Title: Whole-cell proteome of human Flp-In T-REx 293 cells with inducible Cavβ2e-mRFP constructs (1 to 231 of 3234)

Flp-In T-REx 293 cells are a HEK293-derived line with a single engineered integration site, so a tetracycline-inducible gene can be placed at the same locus in every clone. These cells carried the voltage-gated calcium channel β2e subunit (Cavβ2e) fused to red fluorescent protein, either in its wild-type form or as the L9A mutant. Cavβ2e is a splice variant anchored to the plasma membrane by its N-terminus, and the L9A change disrupts a dileucine nuclear export motif, so the mutant accumulates in the nucleus. Parental cells and both engineered lines were treated with tetracycline or vehicle, and all of these conditions are pooled here.

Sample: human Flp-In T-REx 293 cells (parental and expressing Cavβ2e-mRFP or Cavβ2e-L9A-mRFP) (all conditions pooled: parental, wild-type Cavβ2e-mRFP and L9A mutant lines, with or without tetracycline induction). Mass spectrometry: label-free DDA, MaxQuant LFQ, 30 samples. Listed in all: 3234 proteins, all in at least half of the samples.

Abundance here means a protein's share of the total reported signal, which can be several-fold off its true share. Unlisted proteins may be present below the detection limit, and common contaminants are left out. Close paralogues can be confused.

1. EEF1A1/EEF1A1P5, Elongation factor 1-alpha 1; 2.2%
2. H4C1, Histone H4; 2.1%
3. GAPDH, Glyceraldehyde-3-phosphate dehydrogenase; 1.9%
4. CKB, Creatine kinase B-type; 1.6%
5. HSPA1A/HSPA1B, Heat shock 70 kDa protein 1A; 1.1%
6. H2BC13/H2BC9/H2BC15/…, Histone H2B type 1-L; 0.86%, seen in 28 of 30
7. HNRNPU, Heterogeneous nuclear ribonucleoprotein U; 0.75%
8. NPM1, Nucleophosmin; 0.71%
9. EEF2, Elongation factor 2; 0.66%
10. ENO1, Alpha-enolase; 0.64%
11. RPLP1, Large ribosomal subunit protein P1; 0.63%
12. PRDX1, Peroxiredoxin-1; 0.61%
13. HNRNPK, Heterogeneous nuclear ribonucleoprotein K; 0.6%
14. TPI1, Triosephosphate isomerase; 0.59%
15. HSPA6, Heat shock 70 kDa protein 6; 0.56%, seen in 27 of 30
16. PPIA, Peptidyl-prolyl cis-trans isomerase A; 0.56%
17. TUBA1B/TUBA4A, Tubulin alpha-1B chain; 0.55%, seen in 28 of 30
18. HNRNPA2B1, Heterogeneous nuclear ribonucleoproteins A2/B1; 0.52%
19. HSP90AA1, Heat shock protein HSP 90-alpha; 0.52%
20. CFL1, Cofilin-1; 0.51%
21. YWHAE, 14-3-3 protein epsilon; 0.5%
22. HSPD1, 60 kDa heat shock protein, mitochondrial; 0.5%
23. RPLP2, Large ribosomal subunit protein P2; 0.49%
24. HSP90AB1, Heat shock protein HSP 90-beta; 0.47%
25. RAN, GTP-binding nuclear protein Ran; 0.46%
26. LDHB, L-lactate dehydrogenase B chain; 0.46%
27. TUBB, Tubulin beta chain; 0.45%
28. H3C15, Histone H3.2; 0.44%
29. VIM, Vimentin; 0.41%
30. RPLP0/RPLP0P6, Large ribosomal subunit protein uL10; 0.4%
31. ALDOA, Fructose-bisphosphate aldolase A; 0.39%
32. C1QBP, Complement component 1 Q subcomponent-binding protein, mitochondrial; 0.37%
33. EIF5A/EIF5AL1, Eukaryotic translation initiation factor 5A-1; 0.36%
34. RPSA, Small ribosomal subunit protein uS2; 0.35%
35. PFN1, Profilin-1; 0.35%
36. SET/SETSIP, Protein SET; 0.34%
37. CALM3/CALM2/CALM1, Calmodulin-3; 0.33%
38. PGK1, Phosphoglycerate kinase 1; 0.32%
39. PTMA, Prothymosin alpha; 0.32%
40. RANBP1, Ran-specific GTPase-activating protein; 0.31%
41. SOD1, Superoxide dismutase [Cu-Zn]; 0.31%
42. ATP5F1B, ATP synthase F(1) complex subunit beta, mitochondrial; 0.3%
43. PEBP1, Phosphatidylethanolamine-binding protein 1; 0.3%
44. FASN, Fatty acid synthase; 0.29%
45. CSE1L, Exportin-2; 0.29%
46. AHCY, Adenosylhomocysteinase; 0.28%
47. CCT4, T-complex protein 1 subunit delta; 0.28%
48. LDHA, L-lactate dehydrogenase A chain; 0.27%
49. NME2, Nucleoside diphosphate kinase B; 0.26%
50. UCHL1, Ubiquitin carboxyl-terminal hydrolase isozyme L1; 0.26%
51. PHB1, Prohibitin 1; 0.25%
52. PRDX2, Peroxiredoxin-2; 0.24%
53. MDH2, Malate dehydrogenase, mitochondrial; 0.24%
54. PCNA, Proliferating cell nuclear antigen; 0.23%
55. RPL4, Large ribosomal subunit protein uL4; 0.23%
56. RPL3, Large ribosomal subunit protein uL3; 0.23%
57. CCT2, T-complex protein 1 subunit beta; 0.23%
58. NCL, Nucleolin; 0.23%
59. PGAM1, Phosphoglycerate mutase 1; 0.23%
60. PRDX3, Thioredoxin-dependent peroxide reductase, mitochondrial; 0.22%
61. RPS17, Small ribosomal subunit protein eS17; 0.21%
62. MATR3, Matrin-3; 0.21%
63. CCT5, T-complex protein 1 subunit epsilon; 0.21%
64. EEF1G, Elongation factor 1-gamma; 0.2%
65. GPI, Glucose-6-phosphate isomerase; 0.2%
66. RACK1, Small ribosomal subunit protein RACK1; 0.2%
67. CCT7, T-complex protein 1 subunit eta; 0.2%
68. EIF4A1, Eukaryotic initiation factor 4A-I; 0.2%
69. YWHAZ, 14-3-3 protein zeta/delta; 0.2%
70. VCP, Transitional endoplasmic reticulum ATPase; 0.19%
71. PTGES3, Prostaglandin E synthase 3; 0.19%
72. PTBP1, Polypyrimidine tract-binding protein 1; 0.19%
73. HSPE1, 10 kDa heat shock protein, mitochondrial; 0.19%
74. PA2G4, Proliferation-associated protein 2G4; 0.19%
75. ARHGDIA, Rho GDP-dissociation inhibitor 1; 0.19%
76. RPS7, Small ribosomal subunit protein eS7; 0.19%
77. YBX1, Y-box-binding protein 1; 0.18%
78. RPL7, Large ribosomal subunit protein uL30; 0.18%
79. SFPQ, Splicing factor, proline- and glutamine-rich; 0.18%
80. PRDX6, Peroxiredoxin-6; 0.18%
81. KPNA2, Importin subunit alpha-1; 0.17%
82. MYL6, Myosin light polypeptide 6; 0.17%
83. TXN, Thioredoxin; 0.17%
84. TCP1, T-complex protein 1 subunit alpha; 0.17%
85. HNRNPH1, Heterogeneous nuclear ribonucleoprotein H; 0.17%
86. RPS3A, Small ribosomal subunit protein eS1; 0.17%
87. EEF1B2, Elongation factor 1-beta; 0.17%
88. RPS12, Small ribosomal subunit protein eS12; 0.16%
89. HNRNPD, Heterogeneous nuclear ribonucleoprotein D0; 0.16%
90. CCT3, T-complex protein 1 subunit gamma; 0.16%
91. ATP5F1A, ATP synthase F(1) complex subunit alpha, mitochondrial; 0.16%
92. CCT6A, T-complex protein 1 subunit zeta; 0.16%
93. RPS2, Small ribosomal subunit protein uS5; 0.16%
94. KPNB1, Importin subunit beta-1; 0.16%
95. UBA1, Ubiquitin-like modifier-activating enzyme 1; 0.16%
96. RPL22, Large ribosomal subunit protein eL22; 0.16%
97. GLO1, Lactoylglutathione lyase; 0.16%
98. PPA1, Inorganic pyrophosphatase; 0.16%
99. PHB2, Prohibitin-2; 0.16%
100. HNRNPM, Heterogeneous nuclear ribonucleoprotein M; 0.16%
101. DHX9, ATP-dependent RNA helicase A; 0.16%
102. RPL10, Large ribosomal subunit protein uL16; 0.16%
103. TAGLN2, Transgelin-2; 0.16%
104. PARP1, Poly [ADP-ribose] polymerase 1; 0.15%
105. RPS13, Small ribosomal subunit protein uS15; 0.15%
106. BANF1, Barrier-to-autointegration factor; 0.15%
107. DDX39B, Spliceosome RNA helicase DDX39B; 0.15%
108. XRCC5, X-ray repair cross-complementing protein 5; 0.15%
109. ALDOC, Fructose-bisphosphate aldolase C; 0.15%
110. CCT8, T-complex protein 1 subunit theta; 0.15%
111. RPS5, Small ribosomal subunit protein uS7; 0.15%
112. RPS27A, Ubiquitin-ribosomal protein eS31 fusion protein; 0.15%
113. CALR, Calreticulin; 0.15%
114. RPS28, Small ribosomal subunit protein eS28; 0.14%
115. XRCC6, X-ray repair cross-complementing protein 6; 0.14%
116. CS, Citrate synthase, mitochondrial; 0.14%
117. YWHAQ, 14-3-3 protein theta; 0.14%
118. GART, Trifunctional purine biosynthetic protein adenosine-3; 0.14%
119. RPL12, Large ribosomal subunit protein uL11; 0.14%
120. ILF2, Interleukin enhancer-binding factor 2; 0.14%
121. PPIB, Peptidyl-prolyl cis-trans isomerase B; 0.14%
122. HNRNPF, Heterogeneous nuclear ribonucleoprotein F; 0.13%
123. SRSF3, Serine/arginine-rich splicing factor 3; 0.13%
124. HNRNPAB, Heterogeneous nuclear ribonucleoprotein A/B; 0.13%
125. FKBP4, Peptidyl-prolyl cis-trans isomerase FKBP4; 0.13%
126. TUBB6, Tubulin beta-6 chain; 0.13%
127. NACA, Nascent polypeptide-associated complex subunit alpha, muscle-specific form; 0.13%
128. NONO, Non-POU domain-containing octamer-binding protein; 0.13%
129. RPS4X, Small ribosomal subunit protein eS4, X isoform; 0.13%
130. RPL5, Large ribosomal subunit protein uL18; 0.13%
131. HSP90B1, Endoplasmin; 0.13%
132. CBX3, Chromobox protein homolog 3; 0.13%
133. VDAC1, Non-selective voltage-gated ion channel VDAC1; 0.13%
134. YWHAB, 14-3-3 protein beta/alpha; 0.13%
135. PHGDH, D-3-phosphoglycerate dehydrogenase; 0.12%
136. SRSF1, Serine/arginine-rich splicing factor 1; 0.12%
137. RPS3, Small ribosomal subunit protein uS3; 0.12%
138. PCBP1, Poly(rC)-binding protein 1; 0.12%
139. TUBA1C, Tubulin alpha-1C chain; 0.12%
140. ANXA2/ANXA2P2, Annexin A2; 0.12%
141. HNRNPA3, Heterogeneous nuclear ribonucleoprotein A3; 0.12%
142. TRIM28, Transcription intermediary factor 1-beta; 0.12%
143. GDI2, Rab GDP dissociation inhibitor beta; 0.12%
144. TBCA, Tubulin-specific chaperone A; 0.12%
145. TPT1, Translationally-controlled tumor protein; 0.12%
146. IPO5, Importin-5; 0.12%
147. PARK7, Parkinson disease protein 7; 0.12%
148. HPRT1, Hypoxanthine-guanine phosphoribosyltransferase; 0.12%
149. SRSF7, Serine/arginine-rich splicing factor 7; 0.12%
150. VDAC2, Non-selective voltage-gated ion channel VDAC2; 0.12%
151. RPS26/RPS26P11, Small ribosomal subunit protein eS26; 0.12%
152. HNRNPA0, Heterogeneous nuclear ribonucleoprotein A0; 0.11%
153. SERBP1, SERPINE1 mRNA-binding protein 1; 0.11%
154. RPS11, Small ribosomal subunit protein uS17; 0.11%
155. NME1, Nucleoside diphosphate kinase A; 0.11%
156. ACAT2, Acetyl-CoA acetyltransferase, cytosolic; 0.11%
157. OAT, Ornithine aminotransferase, mitochondrial; 0.11%
158. SLC25A5, ADP/ATP translocase 2; 0.11%
159. H2AZ2/H2AZ1, Histone H2A.V; 0.11%
160. RPL21, Large ribosomal subunit protein eL21; 0.11%
161. RPL23, Large ribosomal subunit protein uL14; 0.11%
162. FBL, rRNA 2'-O-methyltransferase fibrillarin; 0.11%
163. APRT, Adenine phosphoribosyltransferase; 0.11%
164. RBBP7, Histone-binding protein RBBP7; 0.11%
165. HMGB1, High mobility group protein B1; 0.11%
166. RBBP4, Histone-binding protein RBBP4; 0.11%
167. PDIA3, Protein disulfide-isomerase A3; 0.11%
168. SNRPE, Small nuclear ribonucleoprotein E; 0.11%
169. CLTC, Clathrin heavy chain 1; 0.11%
170. KHDRBS1, KH domain-containing, RNA-binding, signal transduction-associated protein 1; 0.1%
171. HINT1, Adenosine 5'-monophosphoramidase HINT1; 0.1%
172. SUB1, Activated RNA polymerase II transcriptional coactivator p15; 0.1%
173. HSPA9, Stress-70 protein, mitochondrial; 0.1%
174. RPS25, Small ribosomal subunit protein eS25; 0.1%
175. PIN4, Peptidyl-prolyl cis-trans isomerase NIMA-interacting 4; 0.1%
176. GANAB, Neutral alpha-glucosidase AB; 0.1%
177. FUS, RNA-binding protein FUS; 0.1%
178. RPL6, Large ribosomal subunit protein eL6; 0.1%
179. TARS1, Threonine--tRNA ligase 1, cytoplasmic; 0.099%
180. BTF3, Transcription factor BTF3; 0.099%
181. GOT2, Aspartate aminotransferase, mitochondrial; 0.099%
182. RPL13, Large ribosomal subunit protein eL13; 0.099%
183. RPL30, Large ribosomal subunit protein eL30; 0.099%
184. EEF1D, Elongation factor 1-delta; 0.098%
185. ACLY, ATP-citrate synthase; 0.097%
186. RPS19, Small ribosomal subunit protein eS19; 0.097%
187. PRKDC, DNA-dependent protein kinase catalytic subunit; 0.097%
188. CKMT1A, Creatine kinase U-type, mitochondrial; 0.097%
189. P4HB, Protein disulfide-isomerase; 0.096%
190. RPL27A, Large ribosomal subunit protein uL15; 0.096%
191. RPL23A, Large ribosomal subunit protein uL23; 0.096%
192. SUMO2, Small ubiquitin-related modifier 2; 0.096%, seen in 29 of 30
193. PSMB6, Proteasome subunit beta type-6; 0.095%
194. LMNB1, Lamin-B1; 0.095%
195. RPL11, Large ribosomal subunit protein uL5; 0.095%
196. CAND1, Cullin-associated NEDD8-dissociated protein 1; 0.095%
197. RBM3, RNA-binding protein 3; 0.095%
198. ESD, S-formylglutathione hydrolase; 0.094%
199. HNRNPC, Heterogeneous nuclear ribonucleoprotein C; 0.094%
200. PRPF19, Pre-mRNA-processing factor 19; 0.094%
201. DYNLL1, Dynein light chain 1, cytoplasmic; 0.093%, seen in 28 of 30
202. PPP2R1A, Serine/threonine-protein phosphatase 2A 65 kDa regulatory subunit A alpha isoform; 0.092%
203. EEF1A2, Elongation factor 1-alpha 2; 0.091%
204. RPS24, Small ribosomal subunit protein eS24; 0.091%
205. RPS16, Small ribosomal subunit protein uS9; 0.09%
206. RPL10A, Large ribosomal subunit protein uL1; 0.089%
207. PSMA4, Proteasome subunit alpha type-4; 0.088%
208. YWHAG, 14-3-3 protein gamma; 0.088%
209. STIP1, Stress-induced-phosphoprotein 1; 0.087%
210. ENO2, Gamma-enolase; 0.087%
211. PDCD5, Programmed cell death protein 5; 0.087%
212. DDX5, Probable ATP-dependent RNA helicase DDX5; 0.086%
213. RPL17, Large ribosomal subunit protein uL22; 0.086%
214. ANP32A, Acidic leucine-rich nuclear phosphoprotein 32 family member A; 0.086%
215. RPS18, Small ribosomal subunit protein uS13; 0.086%
216. PAICS, Bifunctional phosphoribosylaminoimidazole carboxylase/phosphoribosylaminoimidazole succinocarboxamide synthetase; 0.085%
217. MTHFD1, C-1-tetrahydrofolate synthase, cytoplasmic; 0.084%
218. U2AF2, Splicing factor U2AF 65 kDa subunit; 0.084%
219. EIF3L, Eukaryotic translation initiation factor 3 subunit L; 0.083%
220. TARDBP, TAR DNA-binding protein 43; 0.083%
221. RPL29, Large ribosomal subunit protein eL29; 0.083%
222. DLD, Dihydrolipoyl dehydrogenase, mitochondrial; 0.083%
223. NUTF2, Nuclear transport factor 2; 0.083%
224. STMN1, Stathmin; 0.083%
225. HSPA4, Heat shock 70 kDa protein 4; 0.083%
226. PCMT1, Protein-L-isoaspartate(D-aspartate) O-methyltransferase; 0.082%
227. PGD, 6-phosphogluconate dehydrogenase, decarboxylating; 0.082%
228. RBMX, RNA-binding motif protein, X chromosome; 0.082%
229. IPO7, Importin-7; 0.081%
230. RPL32, Large ribosomal subunit protein eL32; 0.081%
231. PSMA5, Proteasome subunit alpha type-5; 0.081%

Most of the highest-ranked proteins are the familiar abundant ones of a proliferating cultured line: translation elongation factors, core histones, glycolytic enzymes (GAPDH, ENO1, TPI1, ALDOA, PGK1, LDHA, LDHB) and HSP70/HSP90 chaperones. Creatine kinase B and vimentin rank unusually high, which is consistent with the neuronal and mesenchymal features known for HEK293 cells. Values are each protein's share of the total signal intensity, not absolute amounts, and the replicates are repeat cultures of a single cell line rather than independent donors.